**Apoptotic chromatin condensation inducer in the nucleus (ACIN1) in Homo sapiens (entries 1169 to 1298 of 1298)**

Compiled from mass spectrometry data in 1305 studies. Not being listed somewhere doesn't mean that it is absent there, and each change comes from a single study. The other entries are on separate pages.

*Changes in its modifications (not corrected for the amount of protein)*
  S710 phosphorylation (Q9UKV3): LB-100 (4 µM, 12 h) vs untreated [human SW-480 colorectal adenocarcinoma cells]: 1.6x higher (n=4)
  S710 phosphorylation (Q9UKV3): soluble Siglec-9 glycopolypeptide vs vehicle, both with LPS for 5 min [CMAS knockout THP-1 macrophages stimulated with LPS]: 1.5x higher (n=3)
  S710 phosphorylation (Q9UKV3): lipid-tethered Siglec-9 glycopolypeptide vs vehicle, both with LPS for 5 min [CMAS knockout THP-1 macrophages stimulated with LPS]: 3.2x higher (n=3)
  S710 phosphorylation (Q9UKV3): trametinib (1 µM, 2 h) vs DMSO [human WM239a melanoma cells stably expressing BRAF V600E]: 3.9x lower (n=4)
  S714 phosphorylation (Q9UKV3): 30 min anti-IgM stimulation vs unstimulated, both with DMSO solvent [human BL-2 Burkitt lymphoma cells]: 2x lower (n=2)
  S714 phosphorylation (Q9UKV3): vvDD-IL2 vaccinia virus infection vs mock [human PANC-1 pancreatic carcinoma cells]: 1.9x lower (n=4)
  S714 phosphorylation (Q9UKV3): copanlisib (24 h) vs vehicle control (24 h) [human pancreatic ductal adenocarcinoma cells]: 1.8x lower (n=3)
  S714 phosphorylation (Q9UKV3): copanlisib plus subasumstat (24 h) vs vehicle control (24 h) [human pancreatic ductal adenocarcinoma cells]: 1.7x lower (n=3)
  S714 phosphorylation (Q9UKV3): USP7 inhibitor (2 h) vs untreated [human retinal pigment epithelial cells]: 1.5x higher (n=3)
  S714 phosphorylation (Q9UKV3): USP7 inhibitor (4 h) vs untreated [human retinal pigment epithelial cells]: 1.4x higher (n=2)
  S714 phosphorylation (Q9UKV3): 8 days vs 0 min of differentiation [human pluripotent stem cells differentiating into cerebral organoids]: 1.4x lower (n=4)
  S714 phosphorylation (Q9UKV3): LB-100 (4 µM, 12 h) vs untreated [human SW-480 colorectal adenocarcinoma cells]: 2.2x higher (n=4)
  S714 phosphorylation (Q9UKV3): DYRK1A knockdown (doxycycline 72 h) vs same cells without doxycycline [human U251 glioblastoma cells carrying doxycycline-inducible shRNA]: 2.1x lower (n=4)
  S729 phosphorylation (Q9UKV3): cisplatin for 24 h vs untreated, V5 control cells [human OVCAR5 ovarian cancer cells]: 1.9x lower (n=4)
  S729 phosphorylation (Q9UKV3): USP7 inhibitor (2 h) vs untreated [human retinal pigment epithelial cells]: 1.5x lower (n=3)
  S729 phosphorylation (Q9UKV3): USP7 inhibitor (4 h) vs untreated [human retinal pigment epithelial cells]: 1.6x lower (n=2)
  S729 phosphorylation (Q9UKV3): okadaic acid vs untreated [human retinal pigment epithelial cells]: 1.6x lower (n=3)
  S729 phosphorylation (Q9UKV3): SCF (8 min) vs untreated [human skin-derived mast cells cultured from skin]: 3.7x lower (n=3)
  S729 phosphorylation (Q9UKV3): SCF (30 min) vs untreated [human skin-derived mast cells cultured from skin]: 4.5x lower (n=3)
  S729 phosphorylation (Q9UKV3): SCF (8 min) vs untreated [human skin-derived mast cells cultured from foreskin tissue]: 3.7x lower (n=3)
  S729 phosphorylation (Q9UKV3): SCF (30 min) vs untreated [human skin-derived mast cells cultured from foreskin tissue]: 4.5x lower (n=3)
  S815 phosphorylation (Q9UKV3): brigatinib (2.5 µM, 1 h) vs untreated [human OVCAR-8 ovarian cancer cells]: 3.7x lower (n=3)
  S815 phosphorylation (Q9UKV3): brigatinib (2.5 µM, 24 h) vs untreated [human OVCAR-8 ovarian cancer cells]: 2.3x lower (n=3)
  S815 phosphorylation (Q9UKV3): vvDD-IL2 vaccinia virus infection vs mock [human PANC-1 pancreatic carcinoma cells]: 1.4x higher (n=4)
  S815 phosphorylation (Q9UKV3): SCF (30 min) vs untreated [human skin-derived mast cells cultured from skin]: quantified only in SCF 30 min (n=3)
  S815 phosphorylation (Q9UKV3): SCF (30 min) vs untreated [human skin-derived mast cells cultured from foreskin tissue]: quantified only in SCF 30 min (n=3)
  S825 phosphorylation (Q9UKV3): HBSS starvation (1 h) vs fed DMEM [human A549 cells]: 1.8x higher (n=6)
  S825 phosphorylation (Q9UKV3): 10% serum (10 min) vs untreated [human BT-474 cells]: 3.8x higher (n=4)
  S825 phosphorylation (Q9UKV3): 10% serum (10 min) vs untreated [human DLD-1 cells]: 3.8x higher (n=4)
  S825 phosphorylation (Q9UKV3): 10% serum (10 min) vs untreated [human HaCaT cells]: 6x higher (n=4)
  S825 phosphorylation (Q9UKV3): Salmonella infection (30 min) vs uninfected [human HCT116 cells]: 4.1x higher (n=3)
  S825 phosphorylation (Q9UKV3): Salmonella infection (2 h) vs uninfected [human HCT116 cells]: 1.8x higher (n=3)
  S825 phosphorylation (Q9UKV3): Salmonella infection for 2 h vs 30 min [human HCT116 cells]: 2.1x lower (n=3)
  S825 phosphorylation (Q9UKV3): advanced heart failure vs non-failing control [left ventricle myocardium of adult humans]: 1.6x lower (n=8)
  S825 phosphorylation (Q9UKV3): glucagon vs vehicle [human hepatocellular carcinoma cells, phosphopeptide-enriched]: 26x higher (n=4)
  S825 phosphorylation (Q9UKV3): activation for 6 h vs unstimulated [human Jurkat T cells]: 1.7x lower (n=3)
  S825 phosphorylation (Q9UKV3): 10% serum (10 min) vs untreated [human MIA PaCa-2 cells]: 3.5x higher (n=4)
  S825 phosphorylation (Q9UKV3): 10% serum (10 min) vs untreated [human ML-1 cells]: 3.5x higher (n=4)
  S825 phosphorylation (Q9UKV3): z-VAD-FMK added to carfilzomib vs carfilzomib alone [human MM.1S multiple myeloma cells]: 2.3x higher (n=3)
  S825 phosphorylation (Q9UKV3): cisplatin for 24 h vs untreated, V5 control cells [human OVCAR5 ovarian cancer cells]: 1.9x lower (n=4)
  S825 phosphorylation (Q9UKV3): cisplatin for 24 h vs untreated, V5-CT45 cells [human OVCAR5 ovarian cancer cells]: 2.2x lower (n=4)
  S825 phosphorylation (Q9UKV3): USP7 inhibitor (2 h) vs untreated [human retinal pigment epithelial cells]: 1.3x higher (n=3)
  S825 phosphorylation (Q9UKV3): okadaic acid vs untreated [human retinal pigment epithelial cells]: 2.3x higher (n=3)
  S825 phosphorylation (Q9UKV3): DYRK1B-SFB overexpression (doxycycline, 36 h) vs DYRK1B control line [human RPE1 epithelial cells]: 2.4x higher (n=2)
  S825 phosphorylation (Q9UKV3): 4 days vs 0 min of differentiation [human pluripotent stem cells differentiating into cerebral organoids]: 1.5x lower (n=4)
  S825 phosphorylation (Q9UKV3): 8 days vs 0 min of differentiation [human pluripotent stem cells differentiating into cerebral organoids]: 1.9x lower (n=4)
  S825 phosphorylation (Q9UKV3): LB-100 (4 µM, 12 h) vs untreated [human SW-480 colorectal adenocarcinoma cells]: 3.6x higher (n=4)
  S828 phosphorylation (Q9UKV3): 8 days vs 0 min of differentiation [human pluripotent stem cells differentiating into cerebral organoids]: 1.8x lower (n=4)
  S838 phosphorylation (Q9UKV3): MRTX1257 (24 h) vs DMSO [human NCI-H358 lung cancer cells]: 1.3x higher (n=4)
  S838 phosphorylation (Q9UKV3): cisplatin for 24 h vs untreated, V5-CT45 cells [human OVCAR5 ovarian cancer cells]: 1.8x higher (n=4)
  S838 phosphorylation (Q9UKV3): vvDD-IL2 vaccinia virus infection vs mock [human PANC-1 pancreatic carcinoma cells]: 1.4x higher (n=4)
  S838 phosphorylation (Q9UKV3): DYRK1A(WT)-SFB overexpression vs parental [human RPE-1 retinal pigment epithelial cells]: 1.5x lower (n=4)
  S838 phosphorylation (Q9UKV3): 2 µM rosiglitazone vs solvent control [differentiated human SGBS adipocytes at day 12]: 2x higher (n=4)
  S863 phosphorylation (Q9UKV3): 30 min anti-IgM stimulation vs unstimulated, both with DMSO solvent [human BL-2 Burkitt lymphoma cells]: 1.4x higher (n=2)
  S863 phosphorylation (Q9UKV3): 10% serum (10 min) vs untreated [human BT-474 cells]: 5x higher (n=4)
  S863 phosphorylation (Q9UKV3): 10% serum (10 min) vs untreated [human cardiac myocytes (HCM) in culture]: 3.9x higher (n=4)
  S863 phosphorylation (Q9UKV3): 10% serum (10 min) vs untreated [human DLD-1 cells]: 5.1x higher (n=4)
  S863 phosphorylation (Q9UKV3): glucagon vs vehicle [human hepatocellular carcinoma cells, phosphopeptide-enriched]: 12x higher (n=4)
  S863 phosphorylation (Q9UKV3): 10% serum (10 min) vs untreated [human ML-1 cells]: 6.9x higher (n=4)
  S863 phosphorylation (Q9UKV3): cisplatin for 24 h vs untreated, V5 control cells [human OVCAR5 ovarian cancer cells]: 3.4x lower (n=4)
  S863 phosphorylation (Q9UKV3): cisplatin for 24 h vs untreated, V5-CT45 cells [human OVCAR5 ovarian cancer cells]: 4.1x lower (n=4)
  S863 phosphorylation (Q9UKV3): vvDD-IL2 vaccinia virus infection vs mock [human PANC-1 pancreatic carcinoma cells]: 1.4x higher (n=4)
  S863 phosphorylation (Q9UKV3): USP7 inhibitor (2 h) vs untreated [human retinal pigment epithelial cells]: 1.9x higher (n=3)
  S863 phosphorylation (Q9UKV3): USP7 inhibitor (4 h) vs untreated [human retinal pigment epithelial cells]: 1.8x higher (n=2)
  S863 phosphorylation (Q9UKV3): okadaic acid vs untreated [human retinal pigment epithelial cells]: 7x higher (n=3)
  S863 phosphorylation (Q9UKV3): DYRK1B-SFB overexpression (doxycycline, 36 h) vs DYRK1B control line [human RPE1 epithelial cells]: 1.7x higher (n=2)
  S863 phosphorylation (Q9UKV3): SCF (8 min) vs untreated [human skin-derived mast cells cultured from skin]: 3.7x higher (n=3)
  S863 phosphorylation (Q9UKV3): SCF (30 min) vs untreated [human skin-derived mast cells cultured from skin]: 4x higher (n=3)
  S863 phosphorylation (Q9UKV3): SCF (8 min) vs untreated [human skin-derived mast cells cultured from foreskin tissue]: 3.7x higher (n=3)
  S863 phosphorylation (Q9UKV3): SCF (30 min) vs untreated [human skin-derived mast cells cultured from foreskin tissue]: 4x higher (n=3)
  S865 phosphorylation (Q9UKV3): cisplatin for 24 h vs untreated, V5 control cells [human OVCAR5 ovarian cancer cells]: 3.6x lower (n=4)
  S865 phosphorylation (Q9UKV3): cisplatin for 24 h vs untreated, V5-CT45 cells [human OVCAR5 ovarian cancer cells]: 5.4x lower (n=4)
  S895 phosphorylation (Q9UKV3): CT45 siRNA vs control siRNA, carboplatin [human 59M ovarian cancer cells]: quantified only in siCtrl carboplatin (n=4)
  S895 phosphorylation (Q9UKV3): 2 µM rosiglitazone vs solvent control [differentiated human SGBS adipocytes at day 12]: 9.5x higher (n=4)
  S895 phosphorylation (Q9UKV3): differentiated adipocytes (solvent) vs preadipocytes [differentiated human SGBS adipocytes at day 12 vs human SGBS preadipocytes]: 5.5x lower (n=4)
  S898 phosphorylation (Q9UKV3): activation for 6 h vs unstimulated [human Jurkat T cells]: 3.2x lower (n=3)
  S898 phosphorylation (Q9UKV3): FGF4 (1 h) vs untreated [human MCF-7 breast cancer cells]: 3x higher (n=3)
  S898 phosphorylation (Q9UKV3): cisplatin for 24 h vs untreated, V5 control cells [human OVCAR5 ovarian cancer cells]: 5x higher (n=4)
  S898 phosphorylation (Q9UKV3): cisplatin for 24 h vs untreated, V5-CT45 cells [human OVCAR5 ovarian cancer cells]: 4.1x higher (n=4)
  S898 phosphorylation (Q9UKV3): differentiated adipocytes (solvent) vs preadipocytes [differentiated human SGBS adipocytes at day 12 vs human SGBS preadipocytes]: 22x lower (n=4)
  S898 phosphorylation (Q9UKV3): LB-100 (4 µM, 12 h) vs untreated [human SW-480 colorectal adenocarcinoma cells]: 1.7x lower (n=4)
  S983 phosphorylation (Q9UKV3): vvDD-IL2 vaccinia virus infection vs mock [human PANC-1 pancreatic carcinoma cells]: 1.8x higher (n=4)
  S987 phosphorylation (Q9UKV3): 10% serum (10 min) vs untreated [human cardiac myocytes (HCM) in culture]: 17x higher (n=4)
  S987 phosphorylation (Q9UKV3): 10% serum (10 min) vs untreated [human DLD-1 cells]: 4.9x higher (n=4)
  S987 phosphorylation (Q9UKV3): 10% serum (10 min) vs untreated [human HaCaT cells]: 14x higher (n=4)
  S987 phosphorylation (Q9UKV3): DYRK1B-SFB overexpression (doxycycline, 36 h) vs DYRK1B control line [human RPE1 epithelial cells]: 2x higher (n=2)
  S987 phosphorylation (Q9UKV3): DYRK1A(WT)-SFB overexpression vs parental [human RPE-1 retinal pigment epithelial cells]: 1.6x lower (n=4)
  S987 phosphorylation (Q9UKV3): kinase-dead DYRK1A(K188R)-SFB vs wild-type DYRK1A-SFB overexpression [human RPE-1 retinal pigment epithelial cells]: 1.5x higher (n=4)
  S990 phosphorylation (Q9UKV3): 10% serum (10 min) vs untreated [human HaCaT cells]: 4.5x higher (n=4)
  S990 phosphorylation (Q9UKV3): DYRK1A(WT)-SFB overexpression vs parental [human RPE-1 retinal pigment epithelial cells]: 1.9x higher (n=4)
  S990 phosphorylation (Q9UKV3): kinase-dead DYRK1A(K188R)-SFB vs wild-type DYRK1A-SFB overexpression [human RPE-1 retinal pigment epithelial cells]: 2.1x lower (n=4)
  S990 phosphorylation (Q9UKV3): SCF (8 min) vs untreated [human skin-derived mast cells cultured from skin]: 2.3x higher (n=3)
  S990 phosphorylation (Q9UKV3): SCF (30 min) vs untreated [human skin-derived mast cells cultured from skin]: 3.5x higher (n=3)
  S990 phosphorylation (Q9UKV3): SCF (8 min) vs untreated [human skin-derived mast cells cultured from foreskin tissue]: 2.3x higher (n=3)
  S990 phosphorylation (Q9UKV3): SCF (30 min) vs untreated [human skin-derived mast cells cultured from foreskin tissue]: 3.5x higher (n=3)
  T1332 phosphorylation (Q9UKV3): MRTX1257 (24 h) vs DMSO [human NCI-H358 lung cancer cells]: 2x higher (n=4)
  T1332 phosphorylation (Q9UKV3): MRTX1257 (24 h) vs DMSO [human SW837 colorectal cancer cells]: 1.5x higher (n=4)
  T1332 phosphorylation (Q9UKV3): MRTX1257 (72 h) vs DMSO [human SW837 colorectal cancer cells]: 1.7x higher (n=4)
  T254 phosphorylation (Q9UKV3): rapamycin vs DMSO, both with anti-IgM [human BL-2 Burkitt lymphoma cells]: 1.9x lower (n=2)
  T254 phosphorylation (Q9UKV3): Salmonella infection (2 h) vs uninfected [human HCT116 cells]: 2.1x lower (n=3)
  T254 phosphorylation (Q9UKV3): doxycycline-induced KRAS G12D vs vehicle [human iPSC-derived alveolar epithelial type 2 cells carrying doxycycline-inducible KRAS G12D]: 1.4x higher (n=4)
  T254 phosphorylation (Q9UKV3): cisplatin for 24 h vs untreated, V5-CT45 cells [human OVCAR5 ovarian cancer cells]: quantified only in CT45 cisplatin 24h (n=4)
  T254 phosphorylation (Q9UKV3): LB-100 (4 µM, 12 h) vs untreated [human SW-480 colorectal adenocarcinoma cells]: 2.1x higher (n=4)
  T254 phosphorylation (Q9UKV3): 10 µM ALGERNON (72 h) vs untreated [human U251 glioblastoma cells]: 1.9x higher (n=4)
  T326 phosphorylation (Q9UKV3): MRTX1257 (24 h) vs DMSO [human NCI-H358 lung cancer cells]: 1.3x higher (n=4)
  T326 phosphorylation (Q9UKV3): DYRK1A(WT)-SFB overexpression vs parental [human RPE-1 retinal pigment epithelial cells]: 1.5x higher (n=4)
  T326 phosphorylation (Q9UKV3): kinase-dead DYRK1A(K188R)-SFB vs wild-type DYRK1A-SFB overexpression [human RPE-1 retinal pigment epithelial cells]: 2.1x lower (n=4)
  T363 phosphorylation (Q9UKV3): DYRK1A(WT)-SFB overexpression vs parental [human RPE-1 retinal pigment epithelial cells]: 2.4x higher (n=4)
  T363 phosphorylation (Q9UKV3): kinase-dead DYRK1A(K188R)-SFB vs wild-type DYRK1A-SFB overexpression [human RPE-1 retinal pigment epithelial cells]: 2.2x lower (n=4)
  T363 phosphorylation (Q9UKV3): 8 days vs 0 min of differentiation [human pluripotent stem cells differentiating into cerebral organoids]: 1.3x higher (n=4)
  T393 phosphorylation (Q9UKV3): 2 µM rosiglitazone vs solvent control [differentiated human SGBS adipocytes at day 12]: 5.4x lower (n=4)
  T408 phosphorylation (Q9UKV3): CRP-XL (10 µg/ml, 5 min) vs resting [washed blood platelets from healthy adult volunteers]: 1.4x lower (n=5)
  T414 phosphorylation (Q9UKV3): kinase-dead DYRK1A(K188R)-SFB vs wild-type DYRK1A-SFB overexpression [human RPE-1 retinal pigment epithelial cells]: 1.3x lower (n=4)
  T414 phosphorylation (Q9UKV3): 4 days vs 0 min of differentiation [human pluripotent stem cells differentiating into cerebral organoids]: 1.6x higher (n=4)
  T414 phosphorylation (Q9UKV3): 8 days vs 0 min of differentiation [human pluripotent stem cells differentiating into cerebral organoids]: 1.5x higher (n=4)
  T414 phosphorylation (Q9UKV3): MRTX1257 (24 h) vs DMSO [human SW837 colorectal cancer cells]: 1.5x higher (n=4)
  T414 phosphorylation (Q9UKV3): MRTX1257 (72 h) vs DMSO [human SW837 colorectal cancer cells]: 1.5x higher (n=4)
  T563 phosphorylation (Q9UKV3): Salmonella infection (30 min) vs uninfected [human HCT116 cells]: 4.9x higher (n=3)
  T563 phosphorylation (Q9UKV3): Salmonella infection (2 h) vs uninfected [human HCT116 cells]: 2.5x higher (n=3)
  T563 phosphorylation (Q9UKV3): Salmonella infection for 2 h vs 30 min [human HCT116 cells]: 2.1x lower (n=3)
  T563 phosphorylation (Q9UKV3): differentiated adipocytes (solvent) vs preadipocytes [differentiated human SGBS adipocytes at day 12 vs human SGBS preadipocytes]: quantified only in solvent (n=4)
  T682 phosphorylation (Q9UKV3): MRTX1257 (72 h) vs DMSO [human NCI-H358 lung cancer cells]: 1.3x lower (n=4)
  T682 phosphorylation (Q9UKV3): cisplatin for 24 h vs untreated, V5-CT45 cells [human OVCAR5 ovarian cancer cells]: 2.1x lower (n=4)
  T682 phosphorylation (Q9UKV3): LB-100 (4 µM, 12 h) vs untreated [human SW-480 colorectal adenocarcinoma cells]: 1.5x higher (n=4)
  T840 phosphorylation (Q9UKV3): vvDD-IL2 vaccinia virus infection vs mock [human PANC-1 pancreatic carcinoma cells]: 1.4x higher (n=4)
  T902 phosphorylation (Q9UKV3): 4 days vs 0 min of differentiation [human pluripotent stem cells differentiating into cerebral organoids]: 1.6x higher (n=4)
  T976 phosphorylation (Q9UKV3): 18 nM carfilzomib (24 h) vs DMSO [human MM.1S multiple myeloma cells]: 44x higher (n=3)
  T976 phosphorylation (Q9UKV3): copanlisib plus subasumstat (24 h) vs vehicle control (24 h) [human pancreatic ductal adenocarcinoma cells]: 1.7x higher (n=3)
  T976 phosphorylation (Q9UKV3): okadaic acid vs untreated [human retinal pigment epithelial cells]: 3.3x higher (n=3)
  T999 phosphorylation (Q9UKV3): differentiated adipocytes (solvent) vs preadipocytes [differentiated human SGBS adipocytes at day 12 vs human SGBS preadipocytes]: 44x lower (n=4)